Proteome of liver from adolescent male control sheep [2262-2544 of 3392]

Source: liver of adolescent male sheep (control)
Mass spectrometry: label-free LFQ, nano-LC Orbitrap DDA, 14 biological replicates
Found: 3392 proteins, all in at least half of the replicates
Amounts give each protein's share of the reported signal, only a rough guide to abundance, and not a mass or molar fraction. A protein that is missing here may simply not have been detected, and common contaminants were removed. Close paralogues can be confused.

| rank | gene | description | matched species | share (ppm) | found in |
| --- | --- | --- | --- | --- | --- |
| 2262 | FECH | Ferrochelatase | Ovis aries | 10 | 14/14 |
| 2263 | RAD23A | RAD23 homolog A, nucleotide excision repair protein | Sus scrofa | 10 | 13/14 |
| 2264 | WASF2 | Actin-binding protein WASF2 | Bos taurus | 10 | 11/14 |
| 2265 | TIMM44 | Mitochondrial import inner membrane translocase subunit TIM44 | Sus scrofa | 10 | 13/14 |
| 2266 | MPO | Myeloperoxidase | Ovis aries | 10 | 14/14 |
| 2267 | LMO7 | LIM domain 7 | Ovis aries | 10 | 14/14 |
| 2268 | CYP1A2 | Cytochrome P450 | Bos taurus | 10 | 12/14 |
| 2269 | CNP | 2,3-cyclic-nucleotide 3-phosphodiesterase | Ovis aries | 10 | 10/14 |
| 2270 | DSG2 | Desmoglein 2 | Ovis aries | 10 | 14/14 |
| 2271 | AIP | Peptidylprolyl isomerase | Bos taurus | 10 | 14/14 |
| 2272 | PTPN11 | Tyrosine-protein phosphatase non-receptor type | Equus caballus | 10 | 9/14 |
| 2273 | PTPN6 | Tyrosine-protein phosphatase non-receptor type | Ovis aries | 10 | 14/14 |
| 2274 | DLG1 | Discs large MAGUK scaffold protein 1 | Ovis aries | 10 | 12/14 |
| 2275 | LOC101102297 | Uncharacterized protein | Ovis aries | 10 | 12/14 |
| 2276 | ME2 | Malic enzyme | Sus scrofa | 10 | 13/14 |
| 2277 | COQ8A | Coenzyme Q8A | Sus scrofa | 10 | 11/14 |
| 2278 | PFDN4 | Prefoldin subunit 4 | Bos taurus | 10 | 13/14 |
| 2279 | KIF5B | Kinesin-like protein | Ovis aries | 10 | 13/14 |
| 2280 | NOP58 | NOP58 ribonucleoprotein | Bos taurus | 10 | 14/14 |
| 2281 | SPTB | Spectrin beta chain | Ovis aries | 10 | 14/14 |
| 2282 | ABCD4 | ATP binding cassette subfamily D member 4 | Bos taurus | 10 | 13/14 |
| 2283 | SQSTM1 | Sequestosome 1 | Bos taurus | 10 | 8/14 |
| 2284 | ITGAM | Uncharacterized protein | Ovis aries | 10 | 9/14 |
| 2285 | MAP1B | Microtubule associated protein 1B | Ovis aries | 10 | 10/14 |
| 2286 | DNAJB1 | DnaJ homolog subfamily B member 1 | Bos taurus | 10 | 14/14 |
| 2287 | SMARCA1 | Uncharacterized protein | Equus caballus | 10 | 9/14 |
| 2288 | DNAJC13 | DnaJ heat shock protein family (Hsp40) member C13 | Ovis aries | 10 | 14/14 |
| 2289 | TRIM28 | Tripartite motif containing 28 | Ovis aries | 10 | 10/14 |
| 2290 | ITIH3 | Inter-alpha-trypsin inhibitor heavy chain 3 | Ovis aries | 10 | 14/14 |
| 2291 | PRRC2C | Proline rich coiled-coil 2C | Ovis aries | 10 | 13/14 |
| 2292 | GMPPA | GDP-mannose pyrophosphorylase A | Ovis aries | 10 | 14/14 |
| 2293 | NUMB | NUMB, endocytic adaptor protein | Ovis aries | 10 | 14/14 |
| 2294 | MPV17L | Mpv17-like protein | Bos taurus | 10 | 14/14 |
| 2295 | LSM3 | U6 snRNA-associated Sm-like protein LSm3 | Bos taurus | 10 | 13/14 |
| 2296 | TOMM22 | Mitochondrial import receptor subunit TOM22 homolog | Bos taurus | 10 | 7/14 |
| 2297 | MX2 | Interferon-induced GTP-binding protein Mx2 | Ovis aries | 10 | 10/14 |
| 2298 | LIMA1 | LIM domain and actin binding 1 | Ovis aries | 9.9 | 14/14 |
| 2299 | RRAS2 | RRAS2 protein | Bos taurus | 9.9 | 14/14 |
| 2300 | LOC101120001 | Uncharacterized protein | Ovis aries | 9.9 | 13/14 |
| 2301 | PMPCB | Peptidase, mitochondrial processing beta subunit | Ovis aries | 9.8 | 13/14 |
| 2302 | API5 | Apoptosis inhibitor 5 | Equus caballus | 9.8 | 14/14 |
| 2303 | TUBB6 | Tubulin beta-6 chain | Bos taurus | 9.8 | 12/14 |
| 2304 | GOLIM4 | Golgi integral membrane protein 4 | Ovis aries | 9.8 | 13/14 |
| 2305 | AP3M1 | AP-3 complex subunit mu-1 | Bos taurus | 9.8 | 13/14 |
| 2306 | MT-ATP8 | ATP synthase F(0) complex subunit 8 | Ovis aries | 9.8 | 13/14 |
| 2307 | GNS | N-acetylglucosamine-6-sulfatase | Capra hircus | 9.8 | 11/14 |
| 2308 | AHCYL1 | Adenosylhomocysteinase | Ovis aries | 9.8 | 14/14 |
| 2309 | FHIT | Bis(5'-adenosyl)-triphosphatase | Bos taurus | 9.8 | 9/14 |
| 2310 | TXNRD2 | Thioredoxin reductase 2, mitochondrial | Bos taurus | 9.8 | 8/14 |
| 2311 | LSM4 | U6 snRNA-associated Sm-like protein LSm4 | Bos taurus | 9.8 | 14/14 |
| 2312 | SELENOI | Ethanolaminephosphotransferase 1 | Bos taurus | 9.8 | 8/14 |
| 2313 | NID2 | Nidogen 2 | Ovis aries | 9.8 | 14/14 |
| 2314 | IGBP1 | Uncharacterized protein | Ovis aries | 9.8 | 8/14 |
| 2315 | ICAM-1 | Intercellular adhesion molecule-1 | Ovis aries | 9.7 | 14/14 |
| 2316 | W5PYR3 | Uncharacterized protein | Ovis aries | 9.7 | 14/14 |
| 2317 | MILR1 | Mast cell immunoglobulin like receptor 1 | Equus caballus | 9.7 | 9/14 |
| 2318 | CUTA | CutA divalent cation tolerance homolog | Bos taurus | 9.7 | 13/14 |
| 2319 | KIF13B | Kinesin family member 13B | Ovis aries | 9.7 | 14/14 |
| 2320 | SERPINF2 | Alpha-2-antiplasmin | Bos taurus | 9.7 | 11/14 |
| 2321 | HMGCS1 | 3-hydroxy-3-methylglutaryl coenzyme A synthase | Equus caballus | 9.7 | 12/14 |
| 2322 | IMPA1 | Inositol monophosphatase 1 | Bos taurus | 9.7 | 14/14 |
| 2323 | FAM98A | Family with sequence similarity 98 member A | Equus caballus | 9.7 | 12/14 |
| 2324 | JPT2 | Jupiter microtubule associated homolog 2 | Bos taurus | 9.6 | 13/14 |
| 2325 | ANP32E | Uncharacterized protein | Sus scrofa | 9.6 | 11/14 |
| 2326 | CENPV | Centromere protein V | Ovis aries | 9.6 | 12/14 |
| 2327 | LOC101115345 | Uncharacterized protein | Ovis aries | 9.6 | 14/14 |
| 2328 | MAP2K3 | Mitogen-activated protein kinase kinase 3 | Bos taurus | 9.6 | 14/14 |
| 2329 | EIF3C | Eukaryotic translation initiation factor 3 subunit C | Bos taurus | 9.6 | 9/14 |
| 2330 | ABCE1 | ATP binding cassette subfamily E member 1 | Bos taurus | 9.5 | 13/14 |
| 2331 | DHX15 | Uncharacterized protein | Sus scrofa | 9.5 | 13/14 |
| 2332 | XRCC6 | Uncharacterized protein | Ovis aries | 9.5 | 10/14 |
| 2333 | ATP6V1C1 | V-type proton ATPase subunit C 1 | Bos taurus | 9.5 | 10/14 |
| 2334 | DPT | Dermatopontin | Bos taurus | 9.5 | 12/14 |
| 2335 | PPOX | Protoporphyrinogen oxidase | Ovis aries | 9.5 | 10/14 |
| 2336 | NFS1 | Uncharacterized protein | Bos taurus | 9.5 | 14/14 |
| 2337 | NT5DC1 | 5'-nucleotidase domain-containing protein 1 | Bos taurus | 9.5 | 12/14 |
| 2338 | FLNB | Filamin B | Bos taurus | 9.5 | 7/14 |
| 2339 | TAF15 | TATA-box binding protein associated factor 15 | Sus scrofa | 9.5 | 7/14 |
| 2340 | Q9MZS6 | Bak protein | Ovis aries | 9.5 | 11/14 |
| 2341 | DNA2 | DNA replication helicase/nuclease 2 | Equus caballus | 9.5 | 9/14 |
| 2342 | ATP5C1 | ATP synthase subunit gamma | Sus scrofa | 9.4 | 14/14 |
| 2343 | CSRP1 | Cysteine and glycine rich protein 1 | Ovis aries | 9.4 | 10/14 |
| 2344 | RIC8A | Chaperone Ric-8A | Bos taurus | 9.4 | 11/14 |
| 2345 | SCARB2 | Uncharacterized protein | Ovis aries | 9.4 | 12/14 |
| 2346 | LAMTOR3 | Ragulator complex protein LAMTOR3 | Bos taurus | 9.4 | 10/14 |
| 2347 | LIMS1 | LIM and senescent cell antigen-like-containing domain protein | Sus scrofa | 9.4 | 13/14 |
| 2348 | LOC100296421 | Uncharacterized protein | Bos taurus | 9.4 | 9/14 |
| 2349 | LRPAP1 | Low density lipoprotein receptor-related protein associated protein 1 | Bos taurus | 9.4 | 14/14 |
| 2350 | GLE1 | GLE1, RNA export mediator | Ovis aries | 9.4 | 12/14 |
| 2351 | PRKAR2B | Protein kinase cAMP-dependent type II regulatory subunit beta | Sus scrofa | 9.4 | 11/14 |
| 2352 | SF3A1 | Splicing factor 3A subunit 1 | Bos taurus | 9.3 | 11/14 |
| 2353 | GK5 | Glycerol kinase 5 (putative) | Ovis aries | 9.3 | 13/14 |
| 2354 | ECM1 | Extracellular matrix protein 1 | Ovis aries | 9.3 | 14/14 |
| 2355 | FH | Fumarate hydratase | Bos taurus | 9.3 | 7/14 |
| 2356 | PRPF3 | U4/U6 small nuclear ribonucleoprotein Prp3 | Bos taurus | 9.3 | 11/14 |
| 2357 | PPM1A | Protein phosphatase, Mg2+/Mn2+ dependent 1A | Sus scrofa | 9.3 | 14/14 |
| 2358 | HSPB6 | Heat shock protein family B (small) member 6 | Bos taurus | 9.3 | 14/14 |
| 2359 | RAB8B | Ras-related protein Rab-8B | Bos taurus | 9.3 | 9/14 |
| 2360 | UBE2G2 | Ubiquitin-conjugating enzyme E2 G2 | Bos taurus | 9.2 | 13/14 |
| 2361 | DCTN1 | Dynactin subunit 1 | Ovis aries | 9.2 | 13/14 |
| 2362 | DHRS7B | Dehydrogenase/reductase SDR family member 7B | Bos taurus | 9.2 | 14/14 |
| 2363 | PCTP | Phosphatidylcholine transfer protein | Bos taurus | 9.2 | 12/14 |
| 2364 | NCLN | Nicalin | Bos taurus | 9.2 | 13/14 |
| 2365 | SRP9 | Signal recognition particle 9 kDa protein | Sus scrofa | 9.2 | 11/14 |
| 2366 | DPP4 | Dipeptidyl peptidase 4 | Bos taurus | 9.2 | 11/14 |
| 2367 | CTBP2 | C-terminal-binding protein 2 | Bos taurus | 9.1 | 11/14 |
| 2368 | MTX2 | Metaxin 2 | Bos taurus | 9.1 | 13/14 |
| 2369 | CHCHD5 | Coiled-coil-helix-coiled-coil-helix domain containing 5 | Ovis aries | 9.1 | 13/14 |
| 2370 | CATHL2 | Cathelicidin-2 | Ovis aries | 9.1 | 12/14 |
| 2371 | SNRPA | U1 small nuclear ribonucleoprotein A | Bos taurus | 9.1 | 9/14 |
| 2372 | LBR | Lamin B receptor | Ovis aries | 9.1 | 14/14 |
| 2373 | LDHD | Lactate dehydrogenase D | Ovis aries | 9 | 13/14 |
| 2374 | CNP | 2,3-cyclic-nucleotide 3-phosphodiesterase | Sus scrofa | 9 | 12/14 |
| 2375 | MYCBP | c-Myc-binding protein | Bos taurus | 9 | 10/14 |
| 2376 | POGLUT1 | Protein O-glucosyltransferase 1 | Ovis aries | 9 | 14/14 |
| 2377 | GALNT14 | Polypeptide N-acetylgalactosaminyltransferase | Bos taurus | 9 | 9/14 |
| 2378 | POLR2B | DNA-directed RNA polymerase II subunit RPB2 | Bos taurus | 9 | 8/14 |
| 2379 | HNRNPH2 | Heterogeneous nuclear ribonucleoprotein H2 | Bos taurus | 9 | 14/14 |
| 2380 | EPG5 | Ectopic P-granules autophagy protein 5 homolog | Sus scrofa | 9 | 11/14 |
| 2381 | SRP14 | Signal recognition particle 14 kDa protein | Bos taurus | 9 | 11/14 |
| 2382 | CLUH | Clustered mitochondria protein homolog | Ovis aries | 9 | 9/14 |
| 2383 | G6PD | Glucose-6-phosphate 1-dehydrogenase | Ovis aries | 8.9 | 14/14 |
| 2384 | TMLHE | Trimethyllysine hydroxylase, epsilon | Ovis aries | 8.9 | 13/14 |
| 2385 | CETN2 | Centrin-2 | Bos taurus | 8.9 | 9/14 |
| 2386 | SPRYD4 | SPRY domain containing 4 | Bos taurus | 8.9 | 13/14 |
| 2387 | FDXR | NADPH:adrenodoxin oxidoreductase, mitochondrial | Ovis aries | 8.9 | 14/14 |
| 2388 | UBE4B | UBE4B protein | Bos taurus | 8.9 | 13/14 |
| 2389 | PLXNB2 | Plexin B2 | Bos taurus | 8.9 | 13/14 |
| 2390 | ASPSCR1 | ASPSCR1, UBX domain containing tether for SLC2A4 | Ovis aries | 8.8 | 12/14 |
| 2391 | LNPEP | Leucyl and cystinyl aminopeptidase | Ovis aries | 8.8 | 8/14 |
| 2392 | EIF4A3 | Eukaryotic initiation factor 4A-III | Bos taurus | 8.8 | 14/14 |
| 2393 | PLG | Plasminogen | Capra hircus | 8.8 | 13/14 |
| 2394 | W5QGL0 | Uncharacterized protein | Ovis aries | 8.7 | 12/14 |
| 2395 | H6PD | Hexose-6-phosphate dehydrogenase/glucose 1-dehydrogenase | Bos taurus | 8.7 | 12/14 |
| 2396 | EML2 | Echinoderm microtubule associated protein like 2 | Bos taurus | 8.7 | 10/14 |
| 2397 | HEXA | Beta-hexosaminidase subunit alpha | Bos taurus | 8.7 | 12/14 |
| 2398 | CSNK2A2 | Casein kinase II subunit alpha' | Bos taurus | 8.7 | 10/14 |
| 2399 | PTRHD1 | Putative peptidyl-tRNA hydrolase PTRHD1 | Bos taurus | 8.7 | 13/14 |
| 2400 | CD302 | CD302 antigen | Bos taurus | 8.7 | 11/14 |
| 2401 | W5Q4H9 | Nucleoside diphosphate kinase | Ovis aries | 8.7 | 13/14 |
| 2402 | MOV10 | Mov10 RISC complex RNA helicase | Ovis aries | 8.6 | 11/14 |
| 2403 | NUP88 | Nucleoporin 88 | Ovis aries | 8.6 | 11/14 |
| 2404 | TMEM63B | Transmembrane protein 63B | Ovis aries | 8.6 | 7/14 |
| 2405 | PPME1 | Protein phosphatase methylesterase 1 | Bos taurus | 8.6 | 12/14 |
| 2406 | PRPS1 | Ribose-phosphate pyrophosphokinase 1 | Bos taurus | 8.6 | 14/14 |
| 2407 | ECH1 | ECH1 protein | Bos taurus | 8.6 | 8/14 |
| 2408 | TOLLIP | Toll-interacting protein | Bos taurus | 8.6 | 14/14 |
| 2409 | PEX19 | Peroxisomal biogenesis factor 19 | Ovis aries | 8.6 | 12/14 |
| 2410 | DCN | Decorin | Ovis aries | 8.6 | 10/14 |
| 2411 | CKAP4 | Cytoskeleton associated protein 4 | Bos taurus | 8.6 | 14/14 |
| 2412 | VPS11 | VPS11, CORVET/HOPS core subunit | Ovis aries | 8.6 | 11/14 |
| 2413 | PEX14 | Peroxisomal biogenesis factor 14 | Sus scrofa | 8.6 | 14/14 |
| 2414 | DDX19A | ATP-dependent RNA helicase DDX19A | Bos taurus | 8.6 | 13/14 |
| 2415 | RPL37A | Large ribosomal subunit protein eL43 | Bos taurus | 8.5 | 13/14 |
| 2416 | SLA-P14 | MHC class I antigen | Sus scrofa | 8.5 | 9/14 |
| 2417 | ACP5 | Tartrate-resistant acid phosphatase type 5 | Equus caballus | 8.5 | 9/14 |
| 2418 | TM9SF4 | Transmembrane 9 superfamily member 4 | Bos taurus | 8.4 | 9/14 |
| 2419 | ADI1 | Acireductone dioxygenase | Bos taurus | 8.4 | 12/14 |
| 2420 | MOCS1 | Uncharacterized protein | Ovis aries | 8.4 | 14/14 |
| 2421 | TPD52L2 | Tumor protein D52 like 2 | Bos taurus | 8.4 | 10/14 |
| 2422 | SNX3 | Sorting nexin-3 | Bos taurus | 8.4 | 14/14 |
| 2423 | MAP4K1 | Mitogen-activated protein kinase kinase kinase kinase | Sus scrofa | 8.4 | 10/14 |
| 2424 | CD2AP | CD2 associated protein | Bos taurus | 8.3 | 12/14 |
| 2425 | SUB1 | SUB1 homolog, transcriptional regulator | Equus caballus | 8.3 | 11/14 |
| 2426 | PIN1 | Peptidyl-prolyl cis-trans isomerase NIMA-interacting 1 | Bos taurus | 8.3 | 14/14 |
| 2427 | STEAP3 | Uncharacterized protein | Bos taurus | 8.3 | 8/14 |
| 2428 | PTRH2 | Peptidyl-tRNA hydrolase 2, mitochondrial | Bos taurus | 8.3 | 13/14 |
| 2429 | DAD1 | Dolichyl-diphosphooligosaccharide--protein glycosyltransferase subunit DAD1 | Sus scrofa | 8.3 | 14/14 |
| 2430 | TBCB | Tubulin-folding cofactor B | Bos taurus | 8.2 | 12/14 |
| 2431 | HDAC1 | Histone deacetylase 1 | Bos taurus | 8.2 | 13/14 |
| 2432 | TBCD | Tubulin-specific chaperone D | Bos taurus | 8.2 | 13/14 |
| 2433 | CYP7A1 | Cytochrome P450 family 7 subfamily A member 1 | Ovis aries | 8.2 | 11/14 |
| 2434 | CYP1A1 | Cytochrome P450 1A1 | Ovis aries | 8.2 | 12/14 |
| 2435 | OPG084 | RNA helicase NPH-II | Vaccinia virus | 8.2 | 13/14 |
| 2436 | AP2S1 | AP-2 complex subunit sigma | Bos taurus | 8.2 | 13/14 |
| 2437 | ZMPSTE24 | Zinc metallopeptidase STE24 | Equus caballus | 8.1 | 14/14 |
| 2438 | DKC1 | Dyskeratosis congenita 1 | Ovis aries | 8.1 | 13/14 |
| 2439 | TM6SF2 | Transmembrane 6 superfamily member 2 | Sus scrofa | 8.1 | 7/14 |
| 2440 | GSK3B | Glycogen synthase kinase 3 beta | Capra hircus | 8.1 | 13/14 |
| 2441 | ATP6V1G1 | V-type proton ATPase subunit G | Ovis aries | 8.1 | 13/14 |
| 2442 | TBCEL | Tubulin folding cofactor E like | Equus caballus | 8.1 | 12/14 |
| 2443 | CDC5L | Cell division cycle 5-like protein | Bos taurus | 8.1 | 9/14 |
| 2444 | PPP6C | Serine/threonine-protein phosphatase | Bos taurus | 8.1 | 13/14 |
| 2445 | S100A13 | Protein S100-A13 | Sus scrofa | 8 | 12/14 |
| 2446 | GNAI3 | G protein subunit alpha i3 | Bos taurus | 8 | 13/14 |
| 2447 | HIP1R | Huntingtin interacting protein 1 related | Ovis aries | 8 | 14/14 |
| 2448 | UBFD1 | Ubiquitin family domain containing 1 | Bos taurus | 8 | 8/14 |
| 2449 | CECR5 | Cat eye syndrome chromosome region, candidate 5 isoform 2 | Bos taurus | 8 | 14/14 |
| 2450 | SI | Sucrase-isomaltase | Equus caballus | 8 | 8/14 |
| 2451 | GPX4 | Phospholipid hydroperoxide glutathione peroxidase | Sus scrofa | 8 | 11/14 |
| 2452 | FAM62A | Extended synaptotagmin 1 | Bos taurus | 8 | 13/14 |
| 2453 | TRNT1 | tRNA nucleotidyl transferase 1 | Ovis aries | 8 | 14/14 |
| 2454 | SRRT | Serrate RNA effector molecule homolog | Bos taurus | 8 | 11/14 |
| 2455 | TOM1L1 | Target of myb1 like 1 membrane trafficking protein | Ovis aries | 7.9 | 10/14 |
| 2456 | MAPK14 | Mitogen-activated protein kinase | Equus caballus | 7.9 | 14/14 |
| 2457 | SERPINA3-8 | Serpin A3-8 | Bos taurus | 7.9 | 10/14 |
| 2458 | TRIM23 | Uncharacterized protein | Bos taurus | 7.9 | 14/14 |
| 2459 | W5PIZ6 | Uncharacterized protein | Ovis aries | 7.9 | 14/14 |
| 2460 | ALG5 | ALG5, dolichyl-phosphate beta-glucosyltransferase | Bos taurus | 7.9 | 12/14 |
| 2461 | AKAP10 | A-kinase anchoring protein 10 | Bos taurus | 7.9 | 12/14 |
| 2462 | MGC152281 | MGC152281 protein | Bos taurus | 7.9 | 14/14 |
| 2463 | PML | Promyelocytic leukemia | Ovis aries | 7.9 | 10/14 |
| 2464 | SNX12 | Sorting nexin 12 | Sus scrofa | 7.9 | 13/14 |
| 2465 | MAP2K1 | Mitogen-activated protein kinase kinase 1 | Sus scrofa | 7.8 | 8/14 |
| 2466 | FETUB | Fetuin B | Ovis aries | 7.8 | 13/14 |
| 2467 | SLC25A42 | Solute carrier family 25 member 42 | Bos taurus | 7.8 | 14/14 |
| 2468 | NDUFV3 | NADH:ubiquinone oxidoreductase subunit V3 | Bos taurus | 7.8 | 11/14 |
| 2469 | KCMF1 | Potassium channel modulatory factor 1 | Equus caballus | 7.8 | 13/14 |
| 2470 | CHMP5 | Charged multivesicular body protein 5-like protein | Bos taurus | 7.8 | 12/14 |
| 2471 | SF1 | Splicing factor 1 | Sus scrofa | 7.8 | 8/14 |
| 2472 | VTA1 | Vacuolar protein sorting-associated protein VTA1 homolog | Bos taurus | 7.8 | 14/14 |
| 2473 | SOCS6 | Uncharacterized protein | Equus caballus | 7.7 | 9/14 |
| 2474 | CDKN1C | Cyclin-dependent kinase inhibitor 1C | Sus scrofa | 7.7 | 9/14 |
| 2475 | ENTPD4 | Ectonucleoside triphosphate diphosphohydrolase 4 | Bos taurus | 7.7 | 11/14 |
| 2476 | COPG1 | Coatomer subunit gamma | Ovis aries | 7.7 | 10/14 |
| 2477 | CSNK1A1 | Casein kinase I isoform alpha | Ovis aries | 7.7 | 8/14 |
| 2478 | ACSF2 | Medium-chain acyl-CoA ligase ACSF2, mitochondrial | Bos taurus | 7.7 | 8/14 |
| 2479 | CBE74_03615 | Phage tail protein | Corynebacterium ulcerans | 7.7 | 9/14 |
| 2480 | NFIA | Nuclear factor 1 | Bos taurus | 7.7 | 13/14 |
| 2481 | NUP153 | Nucleoporin 153 | Ovis aries | 7.7 | 10/14 |
| 2482 | MCM7 | DNA helicase | Ovis aries | 7.7 | 13/14 |
| 2483 | MCM6 | DNA helicase | Equus caballus | 7.6 | 8/14 |
| 2484 | FNTA | Protein farnesyltransferase/geranylgeranyltransferase type-1 subunit alpha | Bos taurus | 7.6 | 14/14 |
| 2485 | EEF1D | Elongation factor 1-delta | Ovis aries | 7.6 | 8/14 |
| 2486 | MON2 | MON2 homolog, regulator of endosome-to-Golgi trafficking | Equus caballus | 7.6 | 11/14 |
| 2487 | L2HGDH | L-2-hydroxyglutarate dehydrogenase | Sus scrofa | 7.6 | 13/14 |
| 2488 | PTP4A2 | Uncharacterized protein | Bos taurus | 7.6 | 13/14 |
| 2489 | CYBB | Cytochrome b-245 beta chain | Ovis aries | 7.5 | 10/14 |
| 2490 | SLITRK3 | SLIT and NTRK like family member 3 | Equus caballus | 7.5 | 10/14 |
| 2491 | NAA15 | N(alpha)-acetyltransferase 15, NatA auxiliary subunit | Bos taurus | 7.5 | 11/14 |
| 2492 | W5QH24 | Uncharacterized protein | Ovis aries | 7.5 | 10/14 |
| 2493 | TM9SF2 | Transmembrane 9 superfamily member | Bos taurus | 7.5 | 9/14 |
| 2494 | EIF3K | Eukaryotic translation initiation factor 3 subunit K | Bos taurus | 7.5 | 13/14 |
| 2495 | COMMD9 | COMM domain-containing protein 9 | Bos taurus | 7.5 | 9/14 |
| 2496 | PPFIBP2 | PPFIA binding protein 2 | Ovis aries | 7.5 | 13/14 |
| 2497 | APOA4 | Apolipoprotein A4 | Ovis aries | 7.5 | 10/14 |
| 2498 | OSTF1 | Osteoclast-stimulating factor 1 | Bos taurus | 7.5 | 14/14 |
| 2499 | PCM1 | Pericentriolar material 1 | Bos taurus | 7.4 | 12/14 |
| 2500 | CPM | Carboxypeptidase M | Sus scrofa | 7.4 | 14/14 |
| 2501 | EXOC1 | Exocyst complex component 1 | Bos taurus | 7.4 | 13/14 |
| 2502 | LOC101105208 | Apoptosis-associated speck-like protein containing a CARD | Capra hircus | 7.4 | 14/14 |
| 2503 | LGALS3 | Galectin | Ovis aries | 7.4 | 12/14 |
| 2504 | W5QB71 | N-acetylglucosamine-6-phosphate deacetylase | Ovis aries | 7.4 | 10/14 |
| 2505 | TMA16 | Translation machinery-associated protein 16 | Bos taurus | 7.4 | 10/14 |
| 2506 | TMX1 | Thioredoxin-related transmembrane protein 1 | Bos taurus | 7.4 | 13/14 |
| 2507 | E9K9T6 | Fatty acid synthase | Ovis aries | 7.4 | 8/14 |
| 2508 | ZNF207 | Zinc finger protein 207 | Bos taurus | 7.4 | 13/14 |
| 2509 | STAP2 | Signal transducing adaptor family member 2 | Ovis aries | 7.4 | 11/14 |
| 2510 | STAT2 | Signal transducer and activator of transcription | Ovis aries | 7.4 | 13/14 |
| 2511 | TNPO2 | Transportin 2 | Equus caballus | 7.4 | 11/14 |
| 2512 | VASP | Vasodilator-stimulated phosphoprotein | Bos taurus | 7.4 | 11/14 |
| 2513 | COL6A5 | Collagen type VI alpha 5 chain | Ovis aries | 7.4 | 12/14 |
| 2514 | DRG1 | Developmentally-regulated GTP-binding protein 1 | Bos taurus | 7.3 | 13/14 |
| 2515 | AGFG2 | Uncharacterized protein | Bos taurus | 7.3 | 7/14 |
| 2516 | PSMF1 | Proteasome inhibitor PI31 subunit | Bos taurus | 7.3 | 13/14 |
| 2517 | ALDH16A1 | Aldehyde dehydrogenase family 16 member A1 | Bos taurus | 7.3 | 13/14 |
| 2518 | RPRD1B | Regulation of nuclear pre-mRNA domain containing 1B | Equus caballus | 7.3 | 14/14 |
| 2519 | PUF60 | Poly(U) binding splicing factor 60 | Sus scrofa | 7.2 | 13/14 |
| 2520 | WDR12 | Ribosome biogenesis protein WDR12 | Bos taurus | 7.2 | 9/14 |
| 2521 | LPCAT3 | Lysophosphatidylcholine acyltransferase 3 | Ovis aries | 7.2 | 12/14 |
| 2522 | S100B | Protein S100-B | Bos taurus | 7.2 | 9/14 |
| 2523 | PEA15 | Phosphoprotein enriched in astrocytes 15 | Bos taurus | 7.2 | 12/14 |
| 2524 | W5PMD2 | Uncharacterized protein | Ovis aries | 7.2 | 14/14 |
| 2525 | NSUN2 | NOP2/Sun RNA methyltransferase family member 2 | Ovis aries | 7.2 | 7/14 |
| 2526 | HRMT1L2 | HMT1 hnRNP methyltransferase-like 2 isoform 3 | Bos taurus | 7.2 | 12/14 |
| 2527 | MAP2K2 | Uncharacterized protein | Bos taurus | 7.2 | 8/14 |
| 2528 | NUBPL | Nucleotide binding protein like | Bos taurus | 7.2 | 14/14 |
| 2529 | NAE1 | NEDD8-activating enzyme E1 regulatory subunit | Bos taurus | 7.1 | 7/14 |
| 2530 | MTR | Methionine synthase | Ovis aries | 7.1 | 14/14 |
| 2531 | OXSR1 | Oxidative stress responsive 1 | Equus caballus | 7.1 | 13/14 |
| 2532 | ABCB10 | ATP binding cassette subfamily B member 10 | Bos taurus | 7.1 | 10/14 |
| 2533 | ARID1A | AT-rich interaction domain 1A | Sus scrofa | 7.1 | 14/14 |
| 2534 | SORBS3 | Sorbin and SH3 domain containing 3 | Sus scrofa | 7.1 | 12/14 |
| 2535 | UBXN4 | UBX domain protein 4 | Sus scrofa | 7.1 | 11/14 |
| 2536 | TAF1A | TATA box binding protein (TBP)-associated factor, RNA polymerase I, A, 48kDa | Bos taurus | 7.1 | 7/14 |
| 2537 | W5PGE9 | Uncharacterized protein | Ovis aries | 7.1 | 12/14 |
| 2538 | HTRA2 | Serine protease HTRA2, mitochondrial | Bos taurus | 7.1 | 8/14 |
| 2539 | CUL2 | Cullin 2 | Sus scrofa | 7.1 | 13/14 |
| 2540 | ALDH18A1 | Delta-1-pyrroline-5-carboxylate synthase | Bos taurus | 7 | 11/14 |
| 2541 | DDAH2 | Putative hydrolase DDAH2 | Bos taurus | 7 | 9/14 |
| 2542 | TDRD7 | Tudor domain containing 7 | Sus scrofa | 7 | 9/14 |
| 2543 | SOD3 | Superoxide dismutase | Capra hircus | 7 | 10/14 |
| 2544 | HK1 | Hexokinase 1 | Bos taurus | 6.9 | 9/14 |